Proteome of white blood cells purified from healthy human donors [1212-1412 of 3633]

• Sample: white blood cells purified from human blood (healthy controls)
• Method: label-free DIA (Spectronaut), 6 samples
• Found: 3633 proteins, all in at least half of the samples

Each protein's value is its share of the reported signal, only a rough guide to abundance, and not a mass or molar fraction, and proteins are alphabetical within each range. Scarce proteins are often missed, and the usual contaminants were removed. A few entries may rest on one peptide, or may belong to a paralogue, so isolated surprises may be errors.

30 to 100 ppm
Adhesion G protein-coupled receptor E5 (ADGRE5); Arfaptin-1 (ARFIP1); Rho guanine nucleotide exchange factor 2 (ARHGEF2); Beta-arrestin-2 (ARRB2); Atlastin-3 (ATL3); V-type proton ATPase subunit E 1 (ATP6V1E1); BH3-interacting domain death agonist (BID); CD48 antigen (CD48); Complement component C1q receptor (CD93); COX assembly mitochondrial protein homolog (CMC1); Catechol O-methyltransferase (COMT); Coatomer subunit zeta-1 (COPZ1); Cysteine-rich secretory protein LCCL domain-containing 2 (CRISPLD2); Pro-cathepsin H (CTSH); Disheveled-associated activator of morphogenesis 1 (DAAM1); D-dopachrome decarboxylase (DDT); ATP-dependent RNA helicase DDX1 (DDX1); Probable ATP-dependent RNA helicase DDX6 (DDX6); ATP-dependent RNA helicase A (DHX9); DnaJ homolog subfamily A member 2 (DNAJA2); DnaJ homolog subfamily B member 11 (DNAJB11); DnaJ homolog subfamily C member 5 (DNAJC5); Dr1-associated corepressor (DRAP1); Delta(3,5)-Delta(2,4)-dienoyl-CoA isomerase, mitochondrial (ECH1); Fibronectin (FN1); Guanine nucleotide-binding protein G(z) subunit alpha (GNAZ); N-acetylglucosamine-6-sulfatase (GNS).
Eukaryotic peptide chain release factor GTP-binding subunit ERF3A (GSPT1); Glutathione synthetase (GSS); Glutathione S-transferase Mu 2 (GSTM2); Heterogeneous nuclear ribonucleoprotein H2 (HNRNPH2); Inositol 1,4,5-triphosphate receptor associated 2 (IRAG2); BTB/POZ domain-containing protein KCTD12 (KCTD12); Protein ERGIC-53 (LMAN1); Acyl-CoA:lysophosphatidylglycerol acyltransferase 1 (LPGAT1); NAD-dependent malic enzyme, mitochondrial (ME2); Methyl-CpG-binding protein 2 (MECP2); NADH-ubiquinone oxidoreductase chain 6 (MT-ND6); NADH dehydrogenase [ubiquinone] 1 beta subcomplex subunit 9 (NDUFB9); NADH dehydrogenase [ubiquinone] iron-sulfur protein 3, mitochondrial (NDUFS3); Deaminated glutathione amidase (NIT1); N-myc-interactor (NMI); Ribosyldihydronicotinamide dehydrogenase [quinone] (NQO2); Nucleobindin-1 (NUCB1); Nuclear pore complex protein Nup93 (NUP93); Platelet-activating factor acetylhydrolase IB subunit beta (PAFAH1B1); Perilipin-3 (PLIN3); Protein PML (PML); Peptidyl-prolyl cis-trans isomerase D (PPID); Peptidyl-prolyl cis-trans isomerase H (PPIH); Protein phosphatase 1F (PPM1F); Protein phosphatase 1 regulatory subunit 7 (PPP1R7); Peroxiredoxin-4 (PRDX4); Proteasome subunit beta type-5 (PSMB5).
Tyrosine-protein phosphatase non-receptor type 1 (PTPN1); RNA-binding protein 8A (RBM8A); ATP-dependent DNA helicase Q1 (RECQL); Regulator of microtubule dynamics protein 1 (RMDN1); Protein XRP2 (RP2); Large ribosomal subunit protein eL21 (RPL21); Large ribosomal subunit protein eL39 (RPL39/RPL39P5); Small ribosomal subunit protein eS28 (RPS28); RUN and FYVE domain-containing protein 1 (RUFY1); Splicing factor 3B subunit 2 (SF3B2); Tricarboxylate transport protein, mitochondrial (SLC25A1); Alpha-synuclein (SNCA); Beta-1-syntrophin (SNTB1); Signal recognition particle 14 kDa protein (SRP14); Serine/threonine-protein kinase 4 (STK4); Serine-threonine kinase receptor-associated protein (STRAP); Striatin-3 (STRN3); Transcription elongation factor SPT4 (SUPT4H1); Transmembrane 9 superfamily member 4 (TM9SF4); Mechanosensitive cation channel TMEM63A (TMEM63A); E3 ubiquitin-protein ligase UBR4 (UBR4); E3 UFM1-protein ligase 1 (UFL1); Regulator of nonsense transcripts 1 (UPF1); Cytochrome b-c1 complex subunit 10 (UQCR11); Cytochrome b-c1 complex subunit 2, mitochondrial (UQCRC2); Prefoldin subunit 3 (VBP1).

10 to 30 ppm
Abl interactor 1 (ABI1); Acyl-coenzyme A thioesterase 9, mitochondrial (ACOT9); Low molecular weight phosphotyrosine protein phosphatase (ACP1); Acylphosphatase-1 (ACYP1); Apoptosis-inducing factor 1, mitochondrial (AIFM1); Aldehyde dehydrogenase, mitochondrial (ALDH2); Anoctamin-10 (ANO10); AP-1 complex subunit gamma-like 2 (AP1G2); DCC-interacting protein 13-beta (APPL2); Rho GTPase-activating protein 6 (ARHGAP6); Damage-control phosphatase ARMT1 (ARMT1); Calcyclin-binding protein (CACYBP); Caspase recruitment domain-containing protein 16 (CARD16); Copper chaperone for superoxide dismutase (CCS); T-complex protein 1 subunit epsilon (CCT5); CCAAT/enhancer-binding protein beta (CEBPB); Charged multivesicular body protein 2a (CHMP2A); C-type lectin domain family 4 member D (CLEC4D); C-Maf-inducing protein (CMIP); Di-N-acetylchitobiase (CTBS).
2,4-dienoyl-CoA reductase [(3E)-enoyl-CoA-producing], mitochondrial (DECR1); DENN domain-containing protein 3 (DENND3); Dihydrolipoyllysine-residue acetyltransferase component of pyruvate dehydrogenase complex, mitochondrial (DLAT); 5-hydroxymethyl-dUMP N-hydrolase (DNPH1); Selenocysteine-specific elongation factor (EEFSEC); EH domain-containing protein 4 (EHD4); Eukaryotic translation initiation factor 3 subunit A (EIF3A); Eukaryotic translation initiation factor 3 subunit H (EIF3H); Eukaryotic translation initiation factor 4B (EIF4B); Eukaryotic translation initiation factor 4 gamma 1 (EIF4G1); Eukaryotic translation initiation factor 4 gamma 2 (EIF4G2); Eukaryotic translation initiation factor 4 gamma 3 (EIF4G3); Exocyst complex component 3 (EXOC3); rRNA 2'-O-methyltransferase fibrillarin (FBL); Flotillin-2 (FLOT2); Fructosamine-3-kinase (FN3K); ARF GTPase-activating protein GIT1 (GIT1); Glycolipid transfer protein (GLTP); Glucosamine-6-phosphate deaminase 1 (GNPDA1); G-protein coupled receptor 84 (GPR84).
Granzyme K (GZMK); Hydroxyacyl-coenzyme A dehydrogenase, mitochondrial (HADH); Beta-hexosaminidase subunit alpha (HEXA); HIG1 domain family member 1A, mitochondrial (HIGD1A); HCLS1-binding protein 3 (HS1BP3); Isoleucine--tRNA ligase, cytoplasmic (IARS1); Isocitrate dehydrogenase [NADP] cytoplasmic (IDH1); NF-kappa-B essential modulator (IKBKG); MICOS complex subunit MIC60 (IMMT); Leucine--tRNA ligase, cytoplasmic (LARS1); Leukocyte immunoglobulin-like receptor subfamily B member 2 (LILRB2); U6 snRNA-associated Sm-like protein LSm3 (LSM3); Latent-transforming growth factor beta-binding protein 1 (LTBP1); Calcium uptake protein 1, mitochondrial (MICU1); Motile sperm domain-containing protein 2 (MOSPD2); Protein LYRIC (MTDH); c-Myc-binding protein (MYCBP); N-alpha-acetyltransferase 15, NatA auxiliary subunit (NAA15); NADH dehydrogenase [ubiquinone] 1 alpha subcomplex subunit 2 (NDUFA2); NADH-ubiquinone oxidoreductase 75 kDa subunit, mitochondrial (NDUFS1).
Serine/threonine-protein kinase Nek9 (NEK9); Nidogen-1 (NID1); Protein NipSnap homolog 2 (NIPSNAP2); Nucleoside diphosphate kinase A (NME1); Neuroplastin (NPTN); Nuclear mitotic apparatus protein 1 (NUMA1); Oxysterol-binding protein-related protein 8 (OSBPL8); Serine/threonine-protein kinase PAK 2 (PAK2); Protein PAXX (PAXX); Membrane-associated progesterone receptor component 2 (PGRMC2); Peptidyl-prolyl cis-trans isomerase NIMA-interacting 1 (PIN1); Peptidyl-prolyl cis-trans isomerase-like 1 (PPIL1); Serine/threonine-protein phosphatase 2A 55 kDa regulatory subunit B alpha isoform (PPP2R2A); Prolyl endopeptidase (PREP); Protein kinase C alpha type (PRKCA); 26S proteasome non-ATPase regulatory subunit 8 (PSMD8); Transcriptional activator protein Pur-alpha (PURA); Ras-related protein Rab-27A (RAB27A); Ras-related protein Rab-8B (RAB8B); RNA-binding motif protein, X chromosome (RBMX).
Ribonuclease H2 subunit A (RNASEH2A); Ribulose-phosphate 3-epimerase (RPE); Ribose-5-phosphate isomerase (RPIA); Regulation of nuclear pre-mRNA domain-containing protein 1B (RPRD1B); Small ribosomal subunit protein uS2 (RPSA); Ras-related protein R-Ras (RRAS); Secretory carrier-associated membrane protein 4 (SCAMP4); Syntenin-1 (SDCBP); Succinate dehydrogenase [ubiquinone] flavoprotein subunit, mitochondrial (SDHA); Protein transport protein Sec31A (SEC31A); Selenoprotein F (SELENOF); N-sulphoglucosamine sulphohydrolase (SGSH); Signal-induced proliferation-associated protein 1 (SIPA1); Sialin (SLC17A5); Electrogenic aspartate/glutamate antiporter SLC25A13, mitochondrial (SLC25A13); Structural maintenance of chromosomes protein 1A (SMC1A); Structural maintenance of chromosomes protein 3 (SMC3); Sorting nexin-27 (SNX27); Sorting nexin-5 (SNX5); Signal transducer and activator of transcription 6 (STAT6).
Serine/threonine-protein kinase 3 (STK3); Activated RNA polymerase II transcriptional coactivator p15 (SUB1); FACT complex subunit SPT16 (SUPT16H); Antigen peptide transporter 2 (TAP2); Tubulin-folding cofactor B (TBCB); Transmembrane emp24 domain-containing protein 9 (TMED9); Thymosin beta-10 (TMSB10); Protein disulfide-isomerase TMX3 (TMX3); DNA topoisomerase 2-beta (TOP2B); Torsin-1A (TOR1A); Tropomyosin alpha-1 chain (TPM1); E3 ubiquitin/ISG15 ligase TRIM25 (TRIM25); Tetraspanin-9 (TSPAN9); Tubulin alpha chain-like 3 (TUBAL3); Ubiquitin-associated and SH3 domain-containing protein B (UBASH3B); Ubiquitin-conjugating enzyme E2 L3 (UBE2L3); (E3-independent) E2 ubiquitin-conjugating enzyme (UBE2O); UBX domain-containing protein 1 (UBXN1); Ubiquitin-fold modifier-conjugating enzyme 1 (UFC1); Cytochrome b-c1 complex subunit 1, mitochondrial (UQCRC1).
Vesicle-associated membrane protein 3 (VAMP3).